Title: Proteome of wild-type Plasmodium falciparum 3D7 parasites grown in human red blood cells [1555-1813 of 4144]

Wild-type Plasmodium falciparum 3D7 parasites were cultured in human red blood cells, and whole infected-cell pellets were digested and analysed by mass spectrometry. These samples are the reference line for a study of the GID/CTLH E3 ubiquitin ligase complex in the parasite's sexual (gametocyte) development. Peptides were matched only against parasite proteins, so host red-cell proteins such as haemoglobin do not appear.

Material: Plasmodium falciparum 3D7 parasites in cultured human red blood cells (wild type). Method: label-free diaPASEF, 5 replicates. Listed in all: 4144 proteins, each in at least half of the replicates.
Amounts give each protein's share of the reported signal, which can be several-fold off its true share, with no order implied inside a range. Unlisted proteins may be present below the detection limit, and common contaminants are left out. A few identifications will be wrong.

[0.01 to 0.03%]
gene,accession,protein
DPAP1,Q8IIJ9,Dipeptidyl aminopeptidase 1
EIF6,Q8IE00,Eukaryotic translation initiation factor 6
IscS,Q8IBI5,Cysteine desulfurase IscS
MSP2,P50498,Merozoite surface protein 2
PF14_0013,Q8IM77,Uncharacterized J domain-containing protein PF3D7_1401100
PF3D7_0105300,Q8I288,Cyclase-associated protein
PF3D7_0105600,Q8I285,FtsJ domain-containing protein
PF3D7_0105800,Q8I283,Cyclin-dependent kinases regulatory subunit
PF3D7_0108800,Q8I254,"Mitochondrial carrier protein, putative"
PF3D7_0109200,Q8I0V9,Cleavage and polyadenylation specificity factor subunit 5
PF3D7_0110100,Q8I243,"Selenocysteine-specific elongation factor, putative"
PF3D7_0112000,Q8I226,TatD-like deoxyribonuclease
PF3D7_0205500,O96150,"DNA-directed RNA polymerase II 16 kDa subunit, putative"
PF3D7_0207400,O96163,Serine repeat antigen 7
PF3D7_0208200,O96169,KRR1 small subunit processome component
PF3D7_0210200,O96185,Uncharacterized protein PF3D7_0210200
PF3D7_0212400,O96204,Uncharacterized protein
PF3D7_0214400,O96224,Protein LTV1 homolog
PF3D7_0215100,Q8I660,"RING zinc finger protein, putative"
PF3D7_0218200,C6S3B8,"SUZ domain-containing protein, putative"
PF3D7_0301800,O97332,Plasmodium RESA N-terminal domain-containing protein
PF3D7_0302800,O77316,"RNA-binding protein, putative"
PF3D7_0309200,O77328,Aurora kinase
PF3D7_0310400,O77361,TVN-junction protein 1
PF3D7_0310700,O77358,Trafficking protein particle complex subunit
PF3D7_0311200,O77354,"Valine--tRNA ligase, putative"
PF3D7_0319500,O97318,"RNA-binding protein, putative"
PF3D7_0322100,C0H484,Polynucleotide 5'-triphosphatase
PF3D7_0322400,C0H485,Regulator of initiation factor 2 (eIF2)
PF3D7_0405700,Q8I1X1,"Lysine decarboxylase, putative"
PF3D7_0411900,Q9U0H1,DNA polymerase
PF3D7_0412200,Q9U0G8,Uncharacterized protein
PF3D7_0414500,Q8I1U3,"RNA-binding protein, putative"
PF3D7_0416400,C0H4A7,Histone acetyltransferase
PF3D7_0502100,Q8I479,HCNGP-like protein
PF3D7_0503200,Q8I469,Origin recognition complex subunit 1
PF3D7_0506500,C0H4C9,Uncharacterized protein
PF3D7_0509600,Q8I408,Asparagine--tRNA ligase
PF3D7_0511300,Q8I3Z3,"MORN repeat protein, putative"
PF3D7_0514200,Q8I3W5,Uncharacterized protein
PF3D7_0516400,Q8I3U4,"Phosducin-like protein 1, putative"
PF3D7_0516800,Q8I3U0,"AP2 domain transcription factor AP2-O2, putative"
PF3D7_0525400,Q8I3L1,7-helix-1 protein
PF3D7_0602600,C6KSM6,"SAC3 domain-containing protein, putative"
PF3D7_0603500,C6KSN3,Cation/H+ antiporter
PF3D7_0603600,C6KSN4,"AT-rich interactive domain-containing protein, putative"
PF3D7_0604000,C6KSN8,Uncharacterized protein
PF3D7_0611800,C6KSW2,Uncharacterized protein
PF3D7_0612200,C6KSW6,Leucine-rich repeat protein
PF3D7_0613300,C6KSX6,Rhoptry protein ROP14
PF3D7_0613700,C6KSX9,"Syntaxin-binding protein, putative"
PF3D7_0615500,C6KSZ6,Cdc2-related protein kinase 5
PF3D7_0615800,C6KSZ9,"Conserved oligomeric Golgi complex subunit 4, putative"
PF3D7_0617100,C6KT12,"AP-2 complex subunit alpha, putative"
PF3D7_0623600,C6KT72,Branchpoint-bridging protein
PF3D7_0624400,C6KT80,Uncharacterized protein
PF3D7_0626100,C6KT97,"Oxidoreductase, short-chain dehydrogenase family, putative"
PF3D7_0626400,C6KTA0,"CRAL/TRIO domain-containing protein, putative"
PF3D7_0628000,C6KTB6,6-pyruvoyltetrahydropterin synthase
PF3D7_0630500,C6KTE0,"Ribosome biogenesis protein YTM1, putative"
PF3D7_0704400,Q8IC26,"Phosphoinositide-binding protein, putative"
PF3D7_0704700,Q8IC23,"Phosphopantetheine adenylyltransferase, putative"
PF3D7_0705700,C0H4K8,"40S ribosomal protein S29, putative"
PF3D7_0709100,Q8IBZ8,Cg1 protein
PF3D7_0717800,Q8IBS2,Liprin-beta-1/2 coiled-coil domain-containing protein
PF3D7_0720500,C0H4N9,Uncharacterized protein
PF3D7_0720900,A0A143ZWF7,"Tetratricopeptide repeat protein, putative"
PF3D7_0723400,Q8IBL9,Uncharacterized protein
PF3D7_0724200,Q8IBL0,"Type 2A phosphatase-associated protein 42, putative"
PF3D7_0724700,C0H4P2,Uncharacterized protein
PF3D7_0725200,Q8IBJ9,"Mago nashi protein homologue, putative"
PF3D7_0727800,Q8IBH9,"Cation transporting ATPase, putative"
PF3D7_0729500,Q8I6Z2,"mRNA (N6-adenosine)-methyltransferase, putative"
PF3D7_0804600,C0H4R3,"tRNA pseudouridine synthase, putative"
PF3D7_0805100,Q8IAP6,Uncharacterized protein
PF3D7_0813600,Q8IAX2,"Translation initiation factor SUI1, putative"
PF3D7_0816200,Q8IAZ9,"Vacuolar protein sorting-associated protein 2, putative"
PF3D7_0818700,C0H4V8,"DNA helicase, putative"
PF3D7_0823300,Q8IB67,Histone acetyltransferase GCN5
PF3D7_0825000,C0H4X7,Uncharacterized protein
PF3D7_0825500,Q8IB88,"Protein KRI1, putative"
PF3D7_0904100,Q8I3A8,"AP-4 complex subunit epsilon, putative"
PF3D7_0905800,Q8I391,TFIIS N-terminal domain-containing protein
PF3D7_0906910,Q8I381,"Tubulin-specific chaperone, putative"
PF3D7_0910800,Q8I344,"Cytosolic Fe-S cluster assembly factor NBP35, putative"
PF3D7_0916500,C0H540,Ubiquitin fusion degradation protein 1
PF3D7_0916600,Q8I2Y6,Protein-lysine N-methyltransferase PF3D7_0916600
PF3D7_0920100,C0H546,"Chaperone, putative"
PF3D7_0920900,Q8I2U4,"U4/U6 snRNA-associated-splicing factor, putative"
PF3D7_0924300,C0H556,Thiamine diphosphokinase
PF3D7_0924600,Q8I2R1,Uncharacterized protein
PF3D7_0925800,Q8I2Q1,"Armadillo repeat protein, putative"
PF3D7_0931100,Q8I2K4,"Nucleolar protein Nop52, putative"
PF3D7_0935200,Q8I2G8,"Vacuolar protein sorting-associated protein 33, putative"
PF3D7_1001600,Q8IK20,Exported lipase 2
PF3D7_1004200,Q8IJZ5,"WD repeat-containing protein, putative"
PF3D7_1006100,A0A143ZX72,"CCR4-NOT transcription complex subunit 5, putative"
PF3D7_1006900,Q8IJX2,"PPPDE peptidase, putative"
PF3D7_1007800,Q8IJW5,Uncharacterized protein
PF3D7_1011200.1,Q8IJT3,"BET1-like protein, putative"
PF3D7_1012700,Q8IJR8,Protein-serine/threonine phosphatase
PF3D7_1016400,Q8IJN3,"Serine/threonine protein kinase, FIKK family"
PF3D7_1017400,Q8IJM5,Phosphomannomutase
PF3D7_1017500,Q8IJM4,Myosin essential light chain ELC
PF3D7_1021700,Q8IJI6,Chorein_N domain-containing protein
PF3D7_1026000,Q8IJE1,Uncharacterized protein
PF3D7_1029200,Q8IJB3,"WD repeat-containing protein, putative"
PF3D7_1030600,Q8IJ99,Probable tRNA N6-adenosine threonylcarbamoyltransferase
PF3D7_1032500,Q8IJ82,Derlin
PF3D7_1032900,Q8IJ79,"RNA polymerase II-associated protein 1, putative"
PF3D7_1033900,Q8IJ70,"Ubiquitin-conjugating enzyme E2, putative"
PF3D7_1034000,Q8IJ69,"Sec1 family protein, putative"
PF3D7_1038100,Q8IJ27,"GDP dissociation inhibitor, putative"
PF3D7_1038300,A0A144A0B2,Leucine-rich repeat protein
PF3D7_1107100,Q8IIT2,"Nucleic acid binding protein, putative"
PF3D7_1107400,Q8IIS8,DNA repair protein RAD51 homolog
PF3D7_1108100,Q8IIS1,Uncharacterized protein
PF3D7_1108900,Q8IIR4,"Tetratricopeptide repeat protein, putative"
PF3D7_1111200,Q8IIQ0,WW domain-containing protein
PF3D7_1113100,Q8IIN1,Protein tyrosine phosphatase
PF3D7_1122100,Q8IIE5,"GPI transamidase component GPI16, putative"
PF3D7_1126400,Q8IIA0,"Mediator of RNA polymerase II transcription subunit 21, putative"
PF3D7_1130000,Q8II63,"Phosphoacetylglucosamine mutase, putative"
PF3D7_1131500,Q8II49,Uncharacterized protein
PF3D7_1133200,Q8II32,Erythrocyte membrane protein pfemp3
PF3D7_1134200,Q8II22,Ribosomal RNA-processing protein 12-like conserved domain-containing protein
PF3D7_1138100,Q8IHY3,Ubiquitin-related modifier 1 homolog
PF3D7_1138600,Q8IHX9,"Beta-catenin-like protein 1, putative"
PF3D7_1138800,Q8IHX6,"WD repeat-containing protein, putative"
PF3D7_1139800,Q8IHW8,Uncharacterized protein
PF3D7_1140800,Q8IHV7,CID domain-containing protein
PF3D7_1143300,Q8IHT3,"DNA-directed RNA polymerases I and III subunit RPAC1, putative"
PF3D7_1200700,Q8I638,Acyl-CoA synthetase
PF3D7_1202600,A0A144A0J9,Ribosome quality control complex subunit 2
PF3D7_1202700,Q8I618,AATF leucine zipper-containing domain-containing protein
PF3D7_1203200,Q8I613,Signal recognition particle subunit SRP14
PF3D7_1203500,Q8I610,"Threonylcarbamoyl-AMP synthase, putative"
PF3D7_1207000,Q8I5X5,Uncharacterized protein
PF3D7_1211200,Q8I5T8,Uncharacterized protein
PF3D7_1212100,Q8I5T1,"Peripheral plastid protein 1, putative"
PF3D7_1215100,Q8I5Q5,"SUN domain-containing protein, putative"
PF3D7_1218200,Q8I5M6,Symplekin_C domain-containing protein
PF3D7_1219000,Q8I5L7,Formin 2
PF3D7_1219600,Q8I5L4,Phospholipid-transporting ATPase
PF3D7_1221400,Q8I5J9,"Inner membrane complex protein 1h, putative"
PF3D7_1224900,Q8I5G8,"Splicing factor 3B subunit 6, putative"
PF3D7_1227100,Q8I5E7,DNA helicase 60
PF3D7_1230700,Q8I5B3,Protein transport protein SEC13
PF3D7_1234400,Q8I578,"Microgamete surface protein MiGS, putative"
PF3D7_1235100,Q8I571,Hyaluronan/mRNA-binding protein domain-containing protein
PF3D7_1235500,Q8I567,"mRNA methyltransferase, putative"
PF3D7_1235900,A0A144A2S8,"Pre-mRNA-splicing factor SYF1, putative"
PF3D7_1236200,Q8I561,Vacuolar import/degradation Vid27 C-terminal domain-containing protein
PF3D7_1237500,Q8I548,Uncharacterized protein
PF3D7_1241900,Q8I510,"Tetratricopeptide repeat protein, putative"
PF3D7_1249300,Q8I4U1,"Protein phosphatase PPM4, putative"
PF3D7_1303700,Q8IES8,"Tetratricopeptide repeat protein, putative"
PF3D7_1306800,Q8IEP7,"RED-like protein, putative"
PF3D7_1307700,Q8IEN8,"TOM1-like protein, putative"
PF3D7_1307800,Q8IEN7,"FHA domain-containing protein, putative"
PF3D7_1313000,Q8IEI4,"Ubiquitin-like protein nedd8 homologue, putative"
PF3D7_1314100,Q8IEH3,Uncharacterized protein
PF3D7_1315000,Q8IEG5,Uncharacterized protein
PF3D7_1315500,Q8IEF9,Uncharacterized protein
PF3D7_1316900,C0H5C0,Enhancer of polycomb-like protein
PF3D7_1324700,C0H5D3,"SNARE protein, putative"
PF3D7_1326700,C0H5E0,Uncharacterized protein
PF3D7_1326900,C0H5E2,KIF-binding protein
PF3D7_1327600,Q8IE38,Nicotinamide/nicotinic acid mononucleotide adenylyltransferase
PF3D7_1329300,Q8IE52,"Chromatin assembly factor 1 subunit B, putative"
PF3D7_1332000,Q8IE08,"Syntaxin, Qa-SNARE family"
PF3D7_1333700,Q8IDZ1,Histone H3-like centromeric protein CSE4
PF3D7_1337300,A0A5K1K8K9,"Exoribonuclease, putative"
PF3D7_1338500,A0A5K1K989,Uncharacterized protein
PF3D7_1342400,Q8IDR5,Casein kinase II subunit beta
PF3D7_1344700,A0A5K1K8X4,Uncharacterized protein
PF3D7_1345400,A0A5K1K9F6,Uncharacterized protein
PF3D7_1351000,Q8IDI9,"Phosphatidylinositol transfer protein, putative"
PF3D7_1352700,Q8IDH3,"Intron-binding protein aquarius, putative"
PF3D7_1364500,Q8ID62,"Exosome complex component RRP45, putative"
PF3D7_1364800,Q8ID59,"DNA-directed RNA polymerases I, II, and III subunit RPABC1, putative"
PF3D7_1401400,Q7KQM5,Early transcribed membrane protein 14.1
PF3D7_1403800,Q8IM56,"Nuclear formin-like protein MISFIT, putative"
PF3D7_1406100,Q8IM33,"Tubby domain-containing protein, putative"
PF3D7_1407200,Q8IM22,t-SNARE coiled-coil homology domain-containing protein
PF3D7_1408400,Q8IM12,"FANCJ-like helicase, putative"
PF3D7_1409600,Q8ILZ9,Phosphoglycerate mutase
PF3D7_1411400,Q8ILY1,Plastid replication-repair enzyme
PF3D7_1412100,Q8ILX3,"Mini-chromosome maintenance complex-binding protein, putative"
PF3D7_1412700,Q8ILW7,"AAA family ATPase, putative"
PF3D7_1412900.1,Q8ILW5,"Ubiquitin-conjugating enzyme E2, putative"
PF3D7_1417800,Q8ILR7,DNA replication licensing factor MCM2
PF3D7_1419400,Q8ILQ6,Uncharacterized protein
PF3D7_1420600,Q8ILP4,"Pantothenate kinase 1, putative"
PF3D7_1425700,Q8ILK6,Uncharacterized protein
PF3D7_1428800.2,A0A144A3A5,"Transcription initiation TFIID-like, putative"
PF3D7_1433300,Q8ILD0,"Chromatin assembly factor 1 P55 subunit, putative"
PF3D7_1435100,Q8ILB3,"Ribonuclease H2 subunit B, putative"
PF3D7_1435500,Q8ILA9,Clathrin light chain
PF3D7_1442900,Q8IL42,"Protein transport protein SEC7, putative"
PF3D7_1443900,Q8IL32,"Heat shock protein 90, putative"
PF3D7_1446500,Q8IL08,"Nucleoporin NUP313, putative"
PF3D7_1451000,Q8IKW6,Uncharacterized protein
PF3D7_1456300,Q8IKR6,Uncharacterized protein
PF3D7_1456500,Q8IKR4,SCD domain-containing protein
PF3D7_1464900,Q8IKI9,"ATP-dependent zinc metalloprotease FTSH, putative"
PF3D7_1470700,Q8IKD1,Asparagine-rich protein
PF3D7_1472000,Q8IKB8,"Pre-mRNA-splicing factor ISY1, putative"
PFD1115c,Q8IFN0,Uncharacterized protein PFD1115c
PFE0570w,Q8I3Z1,MATH and LRR domain-containing protein PFE0570w
Sir2A,Q8IE47,NAD-dependent protein deacylase Sir2A
Sir2B,Q8IKW2,NAD-dependent protein deacetylase Sir2B
tufA,Q25820,"Elongation factor Tu, apicoplast"
UTP11,Q8I4V5,Probable U3 small nucleolar RNA-associated protein 11

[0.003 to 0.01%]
gene,protein id,name
LSM1,Q8IIB9,U6 snRNA-associated Sm-like protein LSm1
MCM7,Q8IC16,DNA replication licensing factor MCM7
PF3D7_0203400,Q8I668,Microtubule-associated protein Jupiter
PF3D7_0209200,O96177,"Exosome complex component MTR3, putative"
PF3D7_0310800,O77359,Uncharacterized protein
PF3D7_0314100.1,A0A143ZX23,"Vesicle transport v-SNARE protein, putative"
PF3D7_0409100,C0H4A0,"U4/U6 small nuclear ribonucleoprotein PRP31, putative"
PF3D7_0409300,Q9U0J3,"Methyltransferase, putative"
PF3D7_0501900,Q8I481,Trafficking protein particle complex subunit 13 N-terminal domain-containing protein
PF3D7_0520700,Q8I3Q4,"CDC73 domain-containing protein, putative"
PF3D7_0526200.1,A0A143ZVA6,"ADP-ribosylation factor GTPase-activating protein, putative"
PF3D7_0607100,C6KSR9,"MYND-type zinc finger protein, putative"
PF3D7_0704000,C0H4K3,Uncharacterized protein
PF3D7_0723000,Q8IBM3,tRNA(His) guanylyltransferase
PF3D7_0729300,Q8IBG6,60S ribosomal export protein NMD3
PF3D7_0729400,Q8IBG5,"Ribosome biogenesis protein BRX1, putative"
PF3D7_0828300,Q8IBB4,Uncharacterized protein
PF3D7_0905600,Q8I393,"WD repeat-containing protein 66, putative"
PF3D7_0909400,Q8I358,"Exoribonuclease, putative"
PF3D7_0924100,Q8I2R6,Uncharacterized protein
PF3D7_0930800,C0H577,Uncharacterized protein
PF3D7_1016200,Q8IJN4,"Rab3 GTPase-activating protein non-catalytic subunit, putative"
PF3D7_1019900,Q8IJK2,Autophagy-related protein
PF3D7_1122300,Q8IIE3,Uncharacterized protein
PF3D7_1148000,Q8IHP1,"Serine/threonine protein kinase, putative"
PF3D7_1209000,Q8I5V8,"Mago-binding protein, putative"
PF3D7_1209700,Q8I5V2,Transmembrane protein
PF3D7_1303500,Q8IET0,Sodium/hydrogen exchanger
PF3D7_1303800,Q8IES7,PI3K/PI4K catalytic domain-containing protein
PF3D7_1310800,Q8IEK8,"Tetratricopeptide repeat protein, putative"
PF3D7_1314400,Q8IEH0,Uncharacterized protein
PF3D7_1318300,Q8IED3,Uncharacterized protein
PF3D7_1329500,A0A5K1K8J1,Uncharacterized protein
PF3D7_1332300,Q8IE05,"Trafficking protein particle complex subunit 2, putative"
PF3D7_1348700,A0A5K1K923,"WD repeat-containing protein 16, putative"
PF3D7_1404200,Q8IM52,Uncharacterized protein
PF3D7_1427600,Q8ILI8,Magnesium transporter
PF3D7_1434000,Q8ILC3,"CCR4-associated factor 16, putative"
PF3D7_1443100,Q8IL40,Uncharacterized protein
PF3D7_1446900,A0A144A3U7,"Glutaminyl-peptide cyclotransferase, putative"
PF3D7_1450900,Q8IKW7,"Acetyl-CoA acetyltransferase, putative"
PF3D7_1461800,A0A144A533,Uncharacterized protein
PF3D7_1476300,Q8IK74,PRESAN domain-containing protein
PF3D7_1476500,Q8IK71,Uncharacterized protein
PMV,Q8I6Z5,Plasmepsin V